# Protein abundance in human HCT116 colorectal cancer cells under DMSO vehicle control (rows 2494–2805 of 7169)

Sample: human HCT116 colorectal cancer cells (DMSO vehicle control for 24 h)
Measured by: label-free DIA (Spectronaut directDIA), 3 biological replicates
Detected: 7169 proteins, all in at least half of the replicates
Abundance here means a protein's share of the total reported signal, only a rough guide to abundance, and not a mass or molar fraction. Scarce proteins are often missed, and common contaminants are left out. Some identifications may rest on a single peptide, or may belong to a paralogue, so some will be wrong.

2494. GPX8, Probable glutathione peroxidase 8 [56 ppm]
2495. A0A1W2PRB8, DUF1907 domain-containing protein [56 ppm]
2496. POLE3, DNA polymerase epsilon subunit 3 [56 ppm]
2497. EMD, Emerin [56 ppm]
2498. SH2D4A, SH2 domain-containing protein 4A [56 ppm]
2499. PTGES, Prostaglandin E synthase [56 ppm]
2500. MTPN, Myotrophin [56 ppm]
2501. PPFIBP1, Liprin-beta-1 [56 ppm]
2502. EXOSC3, Exosome complex component RRP40 [56 ppm]
2503. PVR, Poliovirus receptor [56 ppm]
2504. TOR1AIP2, Torsin-1A-interacting protein 2 [56 ppm]
2505. OSGEP, tRNA N6-adenosine threonylcarbamoyltransferase [56 ppm]
2506. ARID1A, AT-rich interactive domain-containing protein 1A [56 ppm]
2507. GTPBP10, GTP-binding protein 10 [56 ppm]
2508. TXNDC12, Thioredoxin domain-containing protein 12 [56 ppm]
2509. CAV2, Caveolin-2 [56 ppm]
2510. NUP88, Nuclear pore complex protein Nup88 [56 ppm]
2511. TTC27, Tetratricopeptide repeat protein 27 [56 ppm]
2512. LLGL1, Lethal(2) giant larvae protein homolog 1 [56 ppm]
2513. ALDH5A1, Succinate-semialdehyde dehydrogenase, mitochondrial [55 ppm]
2514. ARHGEF2, Rho guanine nucleotide exchange factor 2 [55 ppm]
2515. CSTB, Cystatin-B [55 ppm]
2516. POLR2G, DNA-directed RNA polymerase II subunit RPB7 [55 ppm]
2517. MCAT, Malonyl-CoA-acyl carrier protein transacylase, mitochondrial [55 ppm]
2518. LSM1, U6 snRNA-associated Sm-like protein LSm1 [55 ppm]
2519. RPP30, Ribonuclease P protein subunit p30 [55 ppm]
2520. SELENOI, Ethanolaminephosphotransferase 1 [55 ppm]
2521. XRCC1, DNA repair protein XRCC1 [55 ppm]
2522. TFCP2, Alpha-globin transcription factor CP2 [55 ppm]
2523. ATP5PF, ATP synthase peripheral stalk subunit F6, mitochondrial [55 ppm]
2524. CPNE2, Copine-2 [55 ppm]
2525. SNRPC, U1 small nuclear ribonucleoprotein C [55 ppm]
2526. ACAA1, 3-ketoacyl-CoA thiolase, peroxisomal [55 ppm]
2527. UBQLN1, Ubiquilin-1 [55 ppm]
2528. NDUFA12, NADH dehydrogenase [ubiquinone] 1 alpha subcomplex subunit 12 [55 ppm]
2529. WBP2, WW domain-binding protein 2 [55 ppm]
2530. USP24, Ubiquitin carboxyl-terminal hydrolase 24 [55 ppm]
2531. TK1, Thymidine kinase, cytosolic [55 ppm]
2532. DDX50, ATP-dependent RNA helicase DDX50 [55 ppm]
2533. NAPA, Alpha-soluble NSF attachment protein [55 ppm]
2534. LAMTOR3, Ragulator complex protein LAMTOR3 [55 ppm]
2535. PLPP2, Phospholipid phosphatase 2 [55 ppm]
2536. MRPS35, Small ribosomal subunit protein mS35 [55 ppm]
2537. POGZ, Pogo transposable element with ZNF domain [55 ppm]
2538. METTL13, eEF1A lysine and N-terminal methyltransferase [55 ppm]
2539. SERF2, Small EDRK-rich factor 2 [55 ppm]
2540. MYL5, Myosin light chain 5 [55 ppm]
2541. HLTF, Helicase-like transcription factor [55 ppm]
2542. VAPB, Vesicle-associated membrane protein-associated protein B/C [55 ppm]
2543. RPS10, Small ribosomal subunit protein eS10 [55 ppm]
2544. MRGBP, MRG/MORF4L-binding protein [55 ppm]
2545. HDDC2, 5'-deoxynucleotidase HDDC2 [55 ppm]
2546. YIPF6, Protein YIPF6 [55 ppm]
2547. ITGA5, Integrin alpha-5 [55 ppm]
2548. SBNO1, Protein strawberry notch homolog 1 [55 ppm]
2549. MAP1LC3B2/MAP1LC3B, Microtubule-associated protein 1 light chain 3 beta 2 [55 ppm]
2550. TMEM123, Porimin [55 ppm]
2551. ORC4, Origin recognition complex subunit 4 [55 ppm]
2552. CPSF4, Cleavage and polyadenylation specificity factor subunit 4 [55 ppm]
2553. FRG1, Protein FRG1 [55 ppm]
2554. ERCC2, General transcription and DNA repair factor IIH helicase subunit XPD [55 ppm]
2555. WDR75, WD repeat-containing protein 75 [54 ppm]
2556. PDPR, Pyruvate dehydrogenase phosphatase regulatory subunit, mitochondrial [54 ppm]
2557. GRWD1, Glutamate-rich WD repeat-containing protein 1 [54 ppm]
2558. CLEC16A, Protein CLEC16A [54 ppm]
2559. SFT2D2, Vesicle transport protein SFT2B [54 ppm]
2560. DNM3, Dynamin-3 [54 ppm]
2561. EHD2, EH domain-containing protein 2 [54 ppm]
2562. RAC3, Ras-related C3 botulinum toxin substrate 3 [54 ppm]
2563. DSC2, Desmocollin-2 [54 ppm]
2564. MROH7, Maestro heat-like repeat-containing protein family member 7 [54 ppm]
2565. ARHGEF33, Rho guanine nucleotide exchange factor 33 [54 ppm]
2566. SMURF2, E3 ubiquitin-protein ligase SMURF2 [54 ppm]
2567. UTP14A, U3 small nucleolar RNA-associated protein 14 homolog A [54 ppm]
2568. MAGED2, Melanoma-associated antigen D2 [54 ppm]
2569. MORC3, MORC family CW-type zinc finger protein 3 [54 ppm]
2570. FAM169A, Soluble lamin-associated protein of 75 kDa [54 ppm]
2571. CMAS, N-acylneuraminate cytidylyltransferase [54 ppm]
2572. RAP1GDS1, Rap1 GTPase-GDP dissociation stimulator 1 [54 ppm]
2573. FNBP4, Formin-binding protein 4 [54 ppm]
2574. MRPL13, Large ribosomal subunit protein uL13m [54 ppm]
2575. MEPCE, 7SK snRNA methylphosphate capping enzyme [54 ppm]
2576. NUDCD3, NudC domain-containing protein 3 [54 ppm]
2577. DNASE2, Deoxyribonuclease-2-alpha [54 ppm]
2578. AASDHPPT, L-aminoadipate-semialdehyde dehydrogenase-phosphopantetheinyl transferase [54 ppm]
2579. PRIM2, DNA primase large subunit [54 ppm]
2580. GID8, Glucose-induced degradation protein 8 homolog [54 ppm]
2581. METTL15, 12S rRNA N(4)-cytidine methyltransferase METTL15 [54 ppm]
2582. CENPT, Centromere protein T [54 ppm]
2583. OXSR1, Serine/threonine-protein kinase OSR1 [54 ppm]
2584. MBOAT7, Membrane-bound acylglycerophosphatidylinositol O-acyltransferase MBOAT7 [54 ppm]
2585. LHPP, Phospholysine phosphohistidine inorganic pyrophosphate phosphatase [54 ppm]
2586. CPT2, Carnitine O-palmitoyltransferase 2, mitochondrial [54 ppm]
2587. PKN1, Serine/threonine-protein kinase N1 [54 ppm]
2588. PLK1, Serine/threonine-protein kinase PLK1 [54 ppm]
2589. DDX51, ATP-dependent RNA helicase DDX51 [54 ppm]
2590. BRD4, Bromodomain-containing protein 4 [54 ppm]
2591. PPP1R13L, RelA-associated inhibitor [54 ppm]
2592. BRD8, Bromodomain-containing protein 8 [54 ppm]
2593. URB2, Unhealthy ribosome biogenesis protein 2 homolog [54 ppm]
2594. PFDN6, Prefoldin subunit 6 [54 ppm]
2595. POLG, DNA polymerase subunit gamma-1 [54 ppm]
2596. CALCOCO2, Calcium-binding and coiled-coil domain-containing protein 2 [54 ppm]
2597. AGO2, Protein argonaute-2 [53 ppm]
2598. NUP188, Nucleoporin NUP188 [53 ppm]
2599. RHOF, Rho-related GTP-binding protein RhoF [53 ppm]
2600. FKBP8, Peptidyl-prolyl cis-trans isomerase FKBP8 [53 ppm]
2601. MYO1D, Unconventional myosin-Id [53 ppm]
2602. QTRT1, Queuine tRNA-ribosyltransferase catalytic subunit 1 [53 ppm]
2603. SREK1, Splicing regulatory glutamine/lysine-rich protein 1 [53 ppm]
2604. GDPGP1, GDP-D-glucose phosphorylase 1 [53 ppm]
2605. ZNF326, DBIRD complex subunit ZNF326 [53 ppm]
2606. YRDC, Threonylcarbamoyl-AMP synthase [53 ppm]
2607. PPIE, Peptidyl-prolyl cis-trans isomerase E [53 ppm]
2608. C11orf68, UPF0696 protein C11orf68 [53 ppm]
2609. VANGL1, Vang-like protein 1 [53 ppm]
2610. LNPK, Endoplasmic reticulum junction formation protein lunapark [53 ppm]
2611. DPP7, Dipeptidyl peptidase 2 [53 ppm]
2612. TIMM22, Mitochondrial import inner membrane translocase subunit Tim22 [53 ppm]
2613. STRN3, Striatin-3 [53 ppm]
2614. GALNT2, Polypeptide N-acetylgalactosaminyltransferase 2 [53 ppm]
2615. VAMP8, Vesicle-associated membrane protein 8 [53 ppm]
2616. PRCP, Lysosomal Pro-X carboxypeptidase [53 ppm]
2617. USP15, Ubiquitin carboxyl-terminal hydrolase 15 [53 ppm]
2618. NDUFA3, NADH dehydrogenase [ubiquinone] 1 alpha subcomplex subunit 3 [53 ppm]
2619. NCAPH, Condensin complex subunit 2 [53 ppm]
2620. GCA, Grancalcin [53 ppm]
2621. MED13L, Mediator of RNA polymerase II transcription subunit 13-like [53 ppm]
2622. CDC40, Pre-mRNA-processing factor 17 [53 ppm]
2623. ABI1, Abl interactor 1 [53 ppm]
2624. CDK5RAP3, CDK5 regulatory subunit-associated protein 3 [53 ppm]
2625. TLE5, TLE family member 5 [53 ppm]
2626. UFC1, Ubiquitin-fold modifier-conjugating enzyme 1 [53 ppm]
2627. TTC4, Tetratricopeptide repeat protein 4 [53 ppm]
2628. ACOX1, Peroxisomal acyl-coenzyme A oxidase 1 [53 ppm]
2629. CAB39, Calcium-binding protein 39 [52 ppm]
2630. STRN, Striatin [52 ppm]
2631. EARS2, Nondiscriminating glutamyl-tRNA synthetase EARS2, mitochondrial [52 ppm]
2632. TRMT1L, tRNA (guanine(27)-N(2))-dimethyltransferase [52 ppm]
2633. IK, Protein Red [52 ppm]
2634. RBBP5, Retinoblastoma-binding protein 5 [52 ppm]
2635. NIF3L1, NIF3-like protein 1 [52 ppm]
2636. SPINT1, Kunitz-type protease inhibitor 1 [52 ppm]
2637. FXR2, RNA-binding protein FXR2 [52 ppm]
2638. COASY, Bifunctional coenzyme A synthase [52 ppm]
2639. RBP7, Retinoid-binding protein 7 [52 ppm]
2640. PRPSAP1, Phosphoribosyl pyrophosphate synthase-associated protein 1 [52 ppm]
2641. TOM1L1, TOM1-like protein 1 [52 ppm]
2642. CEBPZ, CCAAT/enhancer-binding protein zeta [52 ppm]
2643. AGFG1, Arf-GAP domain and FG repeat-containing protein 1 [52 ppm]
2644. EXOSC1, Exosome complex component CSL4 [52 ppm]
2645. SLC4A11, Solute carrier family 4 member 11 [52 ppm, seen in 2 of 3]
2646. RRP15, RRP15-like protein [52 ppm]
2647. IST1, IST1 homolog [52 ppm]
2648. ARGLU1, Arginine and glutamate-rich protein 1 [52 ppm]
2649. PAPSS2, Bifunctional 3'-phosphoadenosine 5'-phosphosulfate synthase 2 [52 ppm]
2650. ADNP, Activity-dependent neuroprotector homeobox protein [52 ppm]
2651. ANKRD17, Ankyrin repeat domain-containing protein 17 [52 ppm]
2652. GPAT3, Glycerol-3-phosphate acyltransferase 3 [52 ppm]
2653. SETD7, Histone-lysine N-methyltransferase SETD7 [52 ppm]
2654. NOC4L, Nucleolar complex protein 4 homolog [52 ppm]
2655. RPAP3, RNA polymerase II-associated protein 3 [52 ppm]
2656. SPATS2L, SPATS2-like protein [52 ppm]
2657. MRPS34, Small ribosomal subunit protein mS34 [52 ppm]
2658. ARHGEF7, Rho guanine nucleotide exchange factor 7 [52 ppm]
2659. WTAP, Pre-mRNA-splicing regulator WTAP [52 ppm]
2660. ERCC6L, DNA excision repair protein ERCC-6-like [52 ppm]
2661. FAH, Fumarylacetoacetase [51 ppm]
2662. OAS3, 2'-5'-oligoadenylate synthase 3 [51 ppm]
2663. NOL9, Polynucleotide 5'-hydroxyl-kinase NOL9 [51 ppm]
2664. RPS6KA3, Ribosomal protein S6 kinase alpha-3 [51 ppm]
2665. ITGA2, Integrin alpha-2 [51 ppm]
2666. PPIH, Peptidyl-prolyl cis-trans isomerase H [51 ppm]
2667. TMA7, Translation machinery-associated protein 7 [51 ppm]
2668. NT5C, 5'(3')-deoxyribonucleotidase, cytosolic type [51 ppm]
2669. MRPS24, Small ribosomal subunit protein uS3m [51 ppm]
2670. RIF1, Telomere-associated protein RIF1 [51 ppm]
2671. LAD1, Ladinin-1 [51 ppm]
2672. RAB4A, Ras-related protein Rab-4A [51 ppm]
2673. MED7, Mediator of RNA polymerase II transcription subunit 7 [51 ppm]
2674. ERI3, ERI1 exoribonuclease 3 [51 ppm]
2675. HOOK1, Protein Hook homolog 1 [51 ppm]
2676. POLR1B, DNA-directed RNA polymerase I subunit RPA2 [51 ppm]
2677. HRAS, GTPase HRas [51 ppm]
2678. RSPRY1, RING finger and SPRY domain-containing protein 1 [51 ppm]
2679. MIEN1, Migration and invasion enhancer 1 [51 ppm]
2680. TST, Thiosulfate sulfurtransferase [51 ppm]
2681. NSUN5, 28S rRNA (cytosine-C(5))-methyltransferase [51 ppm]
2682. SAAL1, Protein SAAL1 [51 ppm]
2683. SOD2, Superoxide dismutase [Mn], mitochondrial [51 ppm]
2684. CHMP2A, Charged multivesicular body protein 2a [51 ppm]
2685. SLC29A1, Equilibrative nucleoside transporter 1 [51 ppm]
2686. AKT1S1, Proline-rich AKT1 substrate 1 [51 ppm]
2687. NARS2, Asparaginyl-tRNA synthetase [51 ppm]
2688. NHP2, H/ACA ribonucleoprotein complex subunit 2 [51 ppm]
2689. ACBD3, Golgi resident protein GCP60 [51 ppm]
2690. HIBADH, 3-hydroxyisobutyrate dehydrogenase, mitochondrial [51 ppm]
2691. PPM1L, Protein phosphatase 1L [51 ppm]
2692. GOLGB1, Golgin subfamily B member 1 [51 ppm]
2693. H7C417, CRAL-TRIO domain-containing protein [51 ppm]
2694. MAP4K4, Mitogen-activated protein kinase kinase kinase kinase 4 [51 ppm]
2695. PRPF38A, Pre-mRNA-splicing factor 38A [51 ppm]
2696. CLP1, Polyribonucleotide 5'-hydroxyl-kinase Clp1 [51 ppm]
2697. GLB1, Beta-galactosidase [51 ppm]
2698. MORF4L1, Mortality factor 4-like protein 1 [51 ppm]
2699. PAXX, Protein PAXX [51 ppm]
2700. NCEH1, Neutral cholesterol ester hydrolase 1 [51 ppm]
2701. MGST1, Microsomal glutathione S-transferase 1 [51 ppm]
2702. EIF2D, Eukaryotic translation initiation factor 2D [51 ppm]
2703. MTOR, Serine/threonine-protein kinase mTOR [51 ppm]
2704. PDRG1, p53 and DNA damage-regulated protein 1 [50 ppm]
2705. CHUK, Inhibitor of nuclear factor kappa-B kinase subunit alpha [50 ppm]
2706. SMAD2, Mothers against decapentaplegic homolog 2 [50 ppm]
2707. NUDT4, Diphosphoinositol polyphosphate phosphohydrolase 2 [50 ppm]
2708. DHX40, Probable ATP-dependent RNA helicase DHX40 [50 ppm]
2709. SEPHS1, Selenide, water dikinase 1 [50 ppm]
2710. TRAPPC4, Trafficking protein particle complex subunit 4 [50 ppm]
2711. KNTC1, Kinetochore-associated protein 1 [50 ppm]
2712. ATXN7L3B, Ataxin-7-like protein 3B [50 ppm]
2713. SEC16A, Protein transport protein Sec16A [50 ppm]
2714. PSMG1, Proteasome assembly chaperone 1 [50 ppm]
2715. LAMTOR1, Ragulator complex protein LAMTOR1 [50 ppm]
2716. MRPL10, Large ribosomal subunit protein uL10m [50 ppm]
2717. RIPK2, Receptor-interacting serine/threonine-protein kinase 2 [50 ppm]
2718. ANLN, Anillin [50 ppm]
2719. INTS9, Integrator complex subunit 9 [50 ppm]
2720. PML, Protein PML [50 ppm]
2721. RBM5, RNA-binding protein 5 [50 ppm]
2722. CRK, Adapter molecule crk [50 ppm]
2723. CUL5, Cullin-5 [50 ppm]
2724. TOPBP1, DNA topoisomerase 2-binding protein 1 [50 ppm]
2725. NUP214, Nuclear pore complex protein Nup214 [50 ppm]
2726. ELMO3, Engulfment and cell motility protein 3 [50 ppm]
2727. CASP8, Caspase-8 [50 ppm]
2728. MRPS5, Small ribosomal subunit protein uS5m [50 ppm]
2729. MAIP1, m-AAA protease-interacting protein 1, mitochondrial [50 ppm]
2730. HINT1, Adenosine 5'-monophosphoramidase HINT1 [49 ppm]
2731. NEK9, Serine/threonine-protein kinase Nek9 [49 ppm]
2732. THOC1, THO complex subunit 1 [49 ppm]
2733. TMEM230, Transmembrane protein 230 [49 ppm]
2734. PCNP, PEST proteolytic signal-containing nuclear protein [49 ppm]
2735. ANKMY2, Ankyrin repeat and MYND domain-containing protein 2 [49 ppm]
2736. CUEDC2, CUE domain-containing protein 2 [49 ppm]
2737. MYO1G, Unconventional myosin-Ig [49 ppm]
2738. CCZ1B/CCZ1, Vacuolar fusion protein CCZ1 homolog B [49 ppm]
2739. NCAPD3, Condensin-2 complex subunit D3 [49 ppm]
2740. CHMP4B, Charged multivesicular body protein 4b [49 ppm]
2741. DNTTIP1, Deoxynucleotidyltransferase terminal-interacting protein 1 [49 ppm]
2742. ENO2, Gamma-enolase [49 ppm]
2743. VIRMA, Protein virilizer homolog [49 ppm]
2744. ITPK1, Inositol-tetrakisphosphate 1-kinase [49 ppm]
2745. PEF1, Peflin [49 ppm]
2746. MAPK14, Mitogen-activated protein kinase 14 [49 ppm]
2747. NECAP1, Adaptin ear-binding coat-associated protein 1 [49 ppm]
2748. RAB11FIP1, Rab11 family-interacting protein 1 [49 ppm]
2749. KIF23, Kinesin-like protein KIF23 [49 ppm]
2750. SH3BP1, SH3 domain-binding protein 1 [49 ppm]
2751. CSRP1, Cysteine and glycine-rich protein 1 [49 ppm]
2752. MRPL44, Large ribosomal subunit protein mL44 [49 ppm]
2753. YARS2, Tyrosine--tRNA ligase, mitochondrial [49 ppm]
2754. DUT, Deoxyuridine 5'-triphosphate nucleotidohydrolase, mitochondrial [49 ppm]
2755. ARFGAP2, ADP-ribosylation factor GTPase-activating protein 2 [49 ppm]
2756. C11orf98, Uncharacterized protein C11orf98 [49 ppm]
2757. MAPK1IP1L, MAPK-interacting and spindle-stabilizing protein-like [49 ppm]
2758. EXOC3, Exocyst complex component 3 [49 ppm]
2759. NELFE, Negative elongation factor E [49 ppm]
2760. SRXN1, Sulfiredoxin-1 [49 ppm]
2761. EIF4E2, Eukaryotic translation initiation factor 4E type 2 [49 ppm]
2762. SAP30BP, SAP30-binding protein [49 ppm]
2763. ZMYM4, Zinc finger MYM-type protein 4 [49 ppm]
2764. ORC2, Origin recognition complex subunit 2 [49 ppm]
2765. WDR33, pre-mRNA 3' end processing protein WDR33 [49 ppm]
2766. PUS3, tRNA pseudouridine(38/39) synthase [49 ppm]
2767. VPS16, Vacuolar protein sorting-associated protein 16 homolog [49 ppm]
2768. GABPA, GA-binding protein alpha chain [49 ppm]
2769. GORASP2, Golgi reassembly-stacking protein 2 [48 ppm]
2770. PEX14, Peroxisomal membrane protein PEX14 [48 ppm]
2771. RTKN, Rhotekin [48 ppm]
2772. LYPLAL1, Lysophospholipase-like protein 1 [48 ppm]
2773. TIAL1, Nucleolysin TIAR [48 ppm]
2774. AP3M2, AP-3 complex subunit mu-2 [48 ppm]
2775. NUFIP2, FMR1-interacting protein NUFIP2 [48 ppm]
2776. CDKAL1, Threonylcarbamoyladenosine tRNA methylthiotransferase [48 ppm]
2777. DDX55, ATP-dependent RNA helicase DDX55 [48 ppm]
2778. RAB3GAP1, Rab3 GTPase-activating protein catalytic subunit [48 ppm]
2779. ADD1, Alpha-adducin [48 ppm]
2780. OCRL, Inositol polyphosphate 5-phosphatase OCRL [48 ppm]
2781. UNC119B, Protein unc-119 homolog B [48 ppm]
2782. LLGL2, LLGL scribble cell polarity complex component 2 [48 ppm]
2783. TRAPPC5, Trafficking protein particle complex subunit 5 [48 ppm]
2784. GAN, Gigaxonin [48 ppm]
2785. EXOC5, Exocyst complex component 5 [48 ppm]
2786. RABIF, Guanine nucleotide exchange factor MSS4 [48 ppm]
2787. E9PSI1, Transmembrane 9 superfamily member [48 ppm]
2788. ARVCF, Splicing regulator ARVCF [48 ppm]
2789. RBM15, RNA-binding protein 15 [48 ppm]
2790. PPIL3, Peptidyl-prolyl cis-trans isomerase-like 3 [48 ppm]
2791. RFT1, Man(5)GlcNAc(2)-PP-dolichol translocation protein RFT1 [48 ppm]
2792. RNF20, E3 ubiquitin-protein ligase BRE1A [48 ppm]
2793. TIMM21, Mitochondrial import inner membrane translocase subunit Tim21 [48 ppm]
2794. MMAA, Methylmalonic aciduria type A protein, mitochondrial [48 ppm]
2795. YKT6, Synaptobrevin homolog YKT6 [48 ppm]
2796. LEMD2, LEM domain-containing protein 2 [48 ppm]
2797. DTD1, D-aminoacyl-tRNA deacylase 1 [48 ppm]
2798. SUGP2, SURP and G-patch domain-containing protein 2 [48 ppm]
2799. REXO2, Oligoribonuclease, mitochondrial [48 ppm]
2800. STING1, Stimulator of interferon genes protein [48 ppm]
2801. ATL3, Atlastin-3 [48 ppm]
2802. STIM1, Stromal interaction molecule 1 [48 ppm]
2803. PPCDC, Phosphopantothenoylcysteine decarboxylase [48 ppm]
2804. BPNT2, Golgi-resident adenosine 3',5'-bisphosphate 3'-phosphatase [48 ppm]
2805. IWS1, Protein IWS1 homolog [48 ppm]